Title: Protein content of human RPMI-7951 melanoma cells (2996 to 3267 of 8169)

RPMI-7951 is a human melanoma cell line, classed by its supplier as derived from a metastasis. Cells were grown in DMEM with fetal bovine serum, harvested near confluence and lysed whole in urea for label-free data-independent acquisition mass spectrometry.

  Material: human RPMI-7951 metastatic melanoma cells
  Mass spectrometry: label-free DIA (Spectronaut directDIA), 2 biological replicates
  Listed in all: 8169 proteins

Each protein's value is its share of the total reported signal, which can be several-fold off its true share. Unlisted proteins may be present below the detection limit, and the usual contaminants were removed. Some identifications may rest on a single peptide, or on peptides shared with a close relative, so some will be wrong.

ATP-binding cassette sub-family F member 3 (ABCF3): 41 ppm; Sentrin-specific protease 3 (SENP3): 41 ppm; Methyl-CpG-binding domain protein 3 (MBD3): 41 ppm; Golgi-associated PDZ and coiled-coil motif-containing protein (GOPC): 41 ppm; Nuclear factor 1 X-type (NFIX): 41 ppm; Target of EGR1 protein 1 (TOE1): 41 ppm; Discoidin domain-containing receptor 2 (DDR2): 41 ppm; MRG/MORF4L-binding protein (MRGBP): 41 ppm; Protein PAT1 homolog 1 (PATL1): 41 ppm; Small ribosomal subunit protein uS14m (MRPS14): 41 ppm; Mitochondrial ornithine transporter 1 (SLC25A15): 41 ppm.
Nuclear factor NF-kappa-B p100 subunit (NFKB2): 41 ppm; 1-phosphatidylinositol 4,5-bisphosphate phosphodiesterase gamma-1 (PLCG1): 41 ppm; Transmembrane protein 230 (TMEM230): 41 ppm; Protein farnesyltransferase/geranylgeranyltransferase type-1 subunit alpha (FNTA): 41 ppm; Pre-mRNA-splicing factor SYF1 (XAB2): 41 ppm; Succinate dehydrogenase cytochrome b560 subunit, mitochondrial (SDHC): 41 ppm; Patatin-like phospholipase domain-containing protein 6 (PNPLA6): 41 ppm; DNA dC->dU-editing enzyme APOBEC-3C (APOBEC3C): 41 ppm; Ribonuclease P protein subunit p20 (POP7): 41 ppm; Biorientation of chromosomes in cell division protein 1-like 1 (BOD1L1): 41 ppm; Clustered mitochondria protein homolog (CLUH): 40 ppm.
E3 ubiquitin-protein ligase RING2 (RNF2): 40 ppm; Costars family protein ABRACL (ABRACL): 40 ppm; Signal transducer and activator of transcription 2 (STAT2): 40 ppm; Adhesion G protein-coupled receptor L3 (ADGRL3): 40 ppm; Cystatin-F (CST7): 40 ppm; Phosphatidylinositol-3-phosphatase SAC1 (SACM1L): 40 ppm; U6 snRNA-associated Sm-like protein LSm1 (LSM1): 40 ppm; Lysophosphatidylserine lipase ABHD12 (ABHD12): 40 ppm; Protein Hook homolog 3 (HOOK3): 40 ppm; RCC1-like G exchanging factor-like protein (RCC1L): 40 ppm; Bisphosphoglycerate mutase (BPGM): 40 ppm.
Serine/threonine-protein kinase BRSK2 (BRSK2): 40 ppm; RNA polymerase-associated protein LEO1 (LEO1): 40 ppm; Large ribosomal subunit protein mL65 (MRPS30): 40 ppm; N-acetylgalactosamine-6-sulfatase (GALNS): 40 ppm; Procathepsin L (CTSL): 40 ppm; Cullin-5 (CUL5): 40 ppm; Testis-expressed protein 10 (TEX10): 40 ppm; Ribonucleoside-diphosphate reductase subunit M2 (RRM2): 40 ppm; Calcineurin subunit B type 1 (PPP3R1): 40 ppm; Centromere/kinetochore protein zw10 homolog (ZW10): 40 ppm; RING finger protein 214 (RNF214): 40 ppm.
Splicing factor, arginine/serine-rich 19 (SCAF1): 40 ppm; Inositol 1,4,5-trisphosphate-gated calcium channel ITPR3 (ITPR3): 40 ppm; Threonine--tRNA ligase, mitochondrial (TARS2): 40 ppm; Endoplasmic reticulum lectin 1 (ERLEC1): 40 ppm; CCR4-NOT transcription complex subunit 7 (CNOT7): 40 ppm; Germinal-center associated nuclear protein (MCM3AP): 40 ppm; Hydroxysteroid dehydrogenase-like protein 2 (HSDL2): 40 ppm; Syntaxin-4 (STX4): 40 ppm; Microtubule-associated protein RP/EB family member 2 (MAPRE2): 40 ppm; Dynactin subunit 5 (DCTN5): 40 ppm; Kinesin-like protein KIF2A (KIF2A): 40 ppm.
Splicing factor, suppressor of white-apricot homolog (SFSWAP): 40 ppm; Actin-related protein 10 (ACTR10): 40 ppm; SRSF protein kinase 1 (SRPK1): 40 ppm; Casein kinase I isoform alpha (CSNK1A1): 40 ppm; Ran-binding protein 9 (RANBP9): 40 ppm; Huntingtin-interacting protein K (HYPK): 40 ppm; Large ribosomal subunit protein mL44 (MRPL44): 40 ppm; Tubulin-specific chaperone D (TBCD): 40 ppm; Pre-mRNA-splicing factor ATP-dependent RNA helicase PRP16 (DHX38): 40 ppm; Exocyst complex component 2 (EXOC2): 40 ppm; Phosphoribosyl pyrophosphate synthase-associated protein 2 (PRPSAP2): 40 ppm.
Arginine/serine-rich coiled-coil protein 2 (RSRC2): 40 ppm; MYND-type zinc finger-containing chromatin reader ZMYND8 (ZMYND8): 40 ppm; Protein transport protein Sec24B (SEC24B): 40 ppm; Serpin B9 (SERPINB9): 40 ppm; Guanine nucleotide-binding protein G(q) subunit alpha (GNAQ): 40 ppm; Diphosphoinositol polyphosphate phosphohydrolase 2 (NUDT4): 40 ppm; Cathepsin K (CTSK): 40 ppm; WASH complex subunit 3 (WASHC3): 39 ppm; Heparan sulfate 2-O-sulfotransferase 1 (HS2ST1): 39 ppm; ADP-ribosylation factor-like protein 6-interacting protein 6 (ARL6IP6): 39 ppm; Unconventional myosin-Id (MYO1D): 39 ppm.
Angiopoietin-related protein 2 (ANGPTL2): 39 ppm; Protein ITPRID2 (ITPRID2): 39 ppm; Translocation protein SEC62 (SEC62): 39 ppm; Protein sprouty homolog 4 (SPRY4): 39 ppm; Glucose-induced degradation protein 8 homolog (GID8): 39 ppm; Syntaxin-5 (STX5): 39 ppm; Ribosomal oxygenase 2 (RIOX2): 39 ppm; Chromatin target of PRMT1 protein (CHTOP): 39 ppm; Leucine-rich repeat and calponin homology domain-containing protein 1 (LRCH1): 39 ppm; Protein FAM136A (FAM136A): 39 ppm; Protein YIF1A (YIF1A): 39 ppm.
Melanoma-associated antigen C2 (MAGEC2): 39 ppm; Endophilin-B2 (SH3GLB2): 39 ppm; Dolichyl-phosphate beta-glucosyltransferase (ALG5): 39 ppm; Pumilio homolog 1 (PUM1): 39 ppm; Serine hydrolase RBBP9 (RBBP9): 39 ppm; Fructose-2,6-bisphosphatase TIGAR (TIGAR): 39 ppm; COX assembly mitochondrial protein 2 homolog (CMC2): 39 ppm; 5'-AMP-activated protein kinase subunit gamma-1 (PRKAG1): 39 ppm; Protein GOLM2 (GOLM2): 39 ppm; Zinc finger CCCH domain-containing protein 18 (ZC3H18): 39 ppm; NIF3-like protein 1 (NIF3L1): 39 ppm.
RUN and FYVE domain-containing protein 1 (RUFY1): 39 ppm; Activating transcription factor 7-interacting protein 1 (ATF7IP): 39 ppm; LIM domain-containing protein 1 (LIMD1): 39 ppm; Ras association domain-containing protein 8 (RASSF8): 39 ppm; Rho-related GTP-binding protein RhoQ (RHOQ): 39 ppm; Transmembrane protein 87B (TMEM87B): 39 ppm; Small ribosomal subunit protein bS21m (MRPS21): 39 ppm; Cyclin-dependent kinase 7 (CDK7): 39 ppm; Rho guanine nucleotide exchange factor 6 (ARHGEF6): 39 ppm; Prolyl 3-hydroxylase 3 (P3H3): 39 ppm; ADP-ribosylation factor-binding protein GGA3 (GGA3): 38 ppm.
Meiosis-specific coiled-coil domain-containing protein MEIOC (MEIOC): 38 ppm; Phosphofurin acidic cluster sorting protein 1 (PACS1): 38 ppm; Protein disulfide isomerase CRELD2 (CRELD2): 38 ppm; Signal transducing adapter molecule 2 (STAM2): 38 ppm; Sorting nexin-4 (SNX4): 38 ppm; Methyl-CpG-binding domain protein 2 (MBD2): 38 ppm; Integrator complex subunit 3 (INTS3): 38 ppm; STE20/SPS1-related proline-alanine-rich protein kinase (STK39): 38 ppm; DDB1- and CUL4-associated factor 13 (DCAF13): 38 ppm; Chondroitin sulfate proteoglycan 4 (CSPG4): 38 ppm; FH1/FH2 domain-containing protein 1 (FHOD1): 38 ppm.
m-AAA protease-interacting protein 1, mitochondrial (MAIP1): 38 ppm; Cytosolic iron-sulfur assembly component 2B (CIAO2B): 38 ppm; Serine/threonine-protein phosphatase 6 catalytic subunit (PPP6C): 38 ppm; Argininosuccinate lyase (ASL): 38 ppm; Protein LSM14 homolog B (LSM14B): 38 ppm; Pseudouridylate synthase 7 homolog (PUS7): 38 ppm; Queuine tRNA-ribosyltransferase catalytic subunit 1 (QTRT1): 38 ppm; Proteasome assembly chaperone 2 (PSMG2): 38 ppm; Histone chaperone ASF1B (ASF1B): 38 ppm; General transcription factor IIE subunit 1 (GTF2E1): 38 ppm; Mitochondrial adenyl nucleotide antiporter SLC25A25 (SLC25A25): 38 ppm.
A-kinase anchor protein 13 (AKAP13): 38 ppm; Dynamin-1 (DNM1): 38 ppm; BRISC and BRCA1-A complex member 2 (BABAM2): 38 ppm; Endoplasmic reticulum transmembrane helix translocase (ATP13A1): 38 ppm; Peptidyl-prolyl cis-trans isomerase NIMA-interacting 1 (PIN1): 38 ppm; Metaxin-2 (MTX2): 38 ppm; 26S proteasome non-ATPase regulatory subunit 10 (PSMD10): 38 ppm; 2-hydroxyacyl-CoA lyase 2 (ILVBL): 38 ppm; 7-dehydrocholesterol reductase (DHCR7): 38 ppm; Ras-related GTP-binding protein C (RRAGC): 38 ppm; Multivesicular body subunit 12A (MVB12A): 38 ppm.
Transcriptional regulator ATRX (ATRX): 38 ppm; Galactosylgalactosylxylosylprotein 3-beta-glucuronosyltransferase 3 (B3GAT3): 38 ppm; Uncharacterized protein C11orf98 (C11orf98): 38 ppm; StAR-related lipid transfer protein 3 (STARD3): 38 ppm; Enoyl-[acyl-carrier-protein] reductase, mitochondrial (MECR): 38 ppm; Leucine-rich repeat and WD repeat-containing protein 1 (LRWD1): 38 ppm; Tubulin beta-2B chain (TUBB2B): 38 ppm; Long-chain-fatty-acid--CoA ligase 1 (ACSL1): 38 ppm; Nectin-2 (NECTIN2): 38 ppm; Sphingosine-1-phosphate lyase 1 (SGPL1): 38 ppm; Dual E2 ubiquitin-conjugating enzyme/E3 ubiquitin-protein ligase BIRC6 (BIRC6): 37 ppm.
Focal adhesion kinase 1 (PTK2): 37 ppm; E3 ubiquitin-protein ligase RNF25 (RNF25): 37 ppm; Nuclear factor NF-kappa-B p105 subunit (NFKB1): 37 ppm; Metalloproteinase inhibitor 1 (TIMP1): 37 ppm; NADP-dependent malic enzyme (ME1): 37 ppm; Phosphoprotein associated with glycosphingolipid-enriched microdomains 1 (PAG1): 37 ppm; Intersectin-2 (ITSN2): 37 ppm; Sorting nexin-18 (SNX18): 37 ppm; 2'-5'-oligoadenylate synthase 2 (OAS2): 37 ppm; Neprilysin (MME): 37 ppm; ATPase family gene 2 protein homolog A (AFG2A): 37 ppm.
Splicing regulatory glutamine/lysine-rich protein 1 (SREK1): 37 ppm; Cell cycle control protein 50A (TMEM30A): 37 ppm; Collagen alpha-1(XI) chain (COL11A1): 37 ppm; CD276 antigen (CD276): 37 ppm; Ribonuclease P protein subunit p40 (RPP40): 37 ppm; Sigma intracellular receptor 2 (TMEM97): 37 ppm; THO complex subunit 5 (THOC5): 37 ppm; RWD domain-containing protein 1 (RWDD1): 37 ppm; Uridine-cytidine kinase 1 (UCK1): 37 ppm; Exocyst complex component 3 (EXOC3): 37 ppm; Huntingtin (HTT): 37 ppm.
Brefeldin A-inhibited guanine nucleotide-exchange protein 2 (ARFGEF2): 37 ppm; Ras-related protein Rab-4A (RAB4A): 37 ppm; Transducin-like enhancer protein 3 (TLE3): 37 ppm; Caspase-4 (CASP4): 37 ppm; Ceramide transfer protein (CERT1): 37 ppm; Coronin-7 (CORO7): 37 ppm; Glycogen synthase kinase-3 beta (GSK3B): 37 ppm; Protein archease (ZBTB8OS): 37 ppm; Ubiquitin carboxyl-terminal hydrolase 24 (USP24): 37 ppm; Activating signal cointegrator 1 complex subunit 2 (ASCC2): 37 ppm; Intersectin-1 (ITSN1): 37 ppm.
Peroxiredoxin-like 2A (PRXL2A): 37 ppm; Cysteine protease ATG4B (ATG4B): 37 ppm; Transmembrane protein 41A (TMEM41A): 37 ppm; N-alpha-acetyltransferase 11 (NAA11): 37 ppm; Transmembrane protein 102 (TMEM102): 37 ppm; Glutamine amidotransferase-like class 1 domain-containing protein 1 (GATD1): 37 ppm; Thioredoxin-like protein 4A (TXNL4A): 37 ppm; tRNA (guanine(6)-N(2))-methyltransferase THUMP3 (THUMPD3): 37 ppm; F-box only protein 22 (FBXO22): 37 ppm; Paxillin (PXN): 37 ppm; Protein O-mannosyl-transferase TMTC3 (TMTC3): 37 ppm.
Ras-related GTP-binding protein A (RRAGA): 37 ppm; Transcription initiation factor IIA subunit 1 (GTF2A1): 37 ppm; Serine/threonine-protein kinase Nek9 (NEK9): 37 ppm; Vacuolar protein sorting-associated protein 53 homolog (VPS53): 37 ppm; RNA-binding protein PNO1 (PNO1): 37 ppm; Cyclin-dependent kinase 2-associated protein 1 (CDK2AP1/CDK2AP2): 37 ppm; 5-formyltetrahydrofolate cyclo-ligase (MTHFS): 37 ppm; COMM domain-containing protein 4 (COMMD4): 37 ppm; Protein kinase C alpha type (PRKCA): 37 ppm; BET1 homolog (BET1): 37 ppm; Phosphatidylinositol transfer protein alpha isoform (PITPNA): 37 ppm.
Neurofibromin (NF1): 37 ppm; Interferon regulatory factor 3 (IRF3): 37 ppm; Leucine--tRNA ligase, mitochondrial (LARS2): 36 ppm; Tuftelin-interacting protein 11 (TFIP11): 36 ppm; Urokinase plasminogen activator surface receptor (PLAUR): 36 ppm; 60S ribosome subunit biogenesis protein NIP7 homolog (NIP7): 36 ppm; PRKC apoptosis WT1 regulator protein (PAWR): 36 ppm; Ribosome-recycling factor, mitochondrial (MRRF): 36 ppm; Chymotrypsinogen B (CTRB1/CTRB2): 36 ppm; Deubiquitinating protein VCPIP1 (VCPIP1): 36 ppm; Rab11 family-interacting protein 5 (RAB11FIP5): 36 ppm.
Charged multivesicular body protein 4a (CHMP4A): 36 ppm; Golgin subfamily A member 3 (GOLGA3): 36 ppm; Regulation of nuclear pre-mRNA domain-containing protein 1A (RPRD1A): 36 ppm; Deaminated glutathione amidase (NIT1): 36 ppm; Heat shock factor protein 1 (HSF1): 36 ppm; Proton-coupled zinc antiporter SLC30A1 (SLC30A1): 36 ppm; Uridine-cytidine kinase 2 (UCK2): 36 ppm; Purine nucleoside phosphorylase (PNP): 36 ppm; E3 ubiquitin-protein ligase UBR5 (UBR5): 36 ppm; Targeting protein for Xklp2 (TPX2): 36 ppm; ADP-ribosylation factor GTPase-activating protein 2 (ARFGAP2): 36 ppm.
Carnitine O-palmitoyltransferase 2, mitochondrial (CPT2): 36 ppm; Protein virilizer homolog (VIRMA): 36 ppm; Pleckstrin homology-like domain family B member 1 (PHLDB1): 36 ppm; Anoctamin-10 (ANO10): 36 ppm; Dynamin-3 (DNM3): 36 ppm; FUN14 domain-containing protein 2 (FUNDC2): 36 ppm; Coiled-coil domain-containing protein 43 (CCDC43): 36 ppm; Nuclear respiratory factor 1 (NRF1): 36 ppm; E3 ubiquitin-protein ligase TRIM56 (TRIM56): 36 ppm; NAD kinase 2, mitochondrial (NADK2): 36 ppm; Stromal membrane-associated protein 2 (SMAP2): 36 ppm.
Alpha- and gamma-adaptin-binding protein p34 (AAGAB): 36 ppm; Glutaryl-CoA dehydrogenase, mitochondrial (GCDH): 36 ppm; CCAAT/enhancer-binding protein beta (CEBPB): 36 ppm; Lethal(2) giant larvae protein homolog 1 (LLGL1): 36 ppm; Epithelial membrane protein 3 (EMP3): 36 ppm; Cell division cycle protein 16 homolog (CDC16): 36 ppm; COMM domain-containing protein 6 (COMMD6): 36 ppm; Protein JTB (JTB): 36 ppm; Large ribosomal subunit protein uL16m (MRPL16): 36 ppm; Adrenodoxin, mitochondrial (FDX1): 36 ppm; E3 ubiquitin-protein ligase SHPRH (SHPRH): 36 ppm.
Dol-P-Man:Man(5)GlcNAc(2)-PP-Dol alpha-1,3-mannosyltransferase (ALG3): 36 ppm; UBX domain-containing protein 6 (UBXN6): 36 ppm; Cohesin subunit SA-1 (STAG1): 36 ppm; SRA stem-loop-interacting RNA-binding protein, mitochondrial (SLIRP): 36 ppm; Myelin expression factor 2 (MYEF2): 36 ppm; WASH complex subunit 2C (WASHC2C): 35 ppm; Beta-parvin (PARVB): 35 ppm; Glutaredoxin-1 (GLRX): 35 ppm; RNA-binding protein 27 (RBM27): 35 ppm; Protein VAC14 homolog (VAC14): 35 ppm; COMM domain-containing protein 8 (COMMD8): 35 ppm.
Methylcrotonoyl-CoA carboxylase subunit alpha, mitochondrial (MCCC1): 35 ppm; Branched-chain-amino-acid aminotransferase, cytosolic (BCAT1): 35 ppm; Active breakpoint cluster region-related protein (ABR): 35 ppm; L-xylulose reductase (DCXR): 35 ppm; Leydig cell tumor 10 kDa protein homolog (C19orf53): 35 ppm; RNA demethylase ALKBH5 (ALKBH5): 35 ppm; KIF-binding protein (KIFBP): 35 ppm; Coiled-coil domain-containing protein 6 (CCDC6): 35 ppm.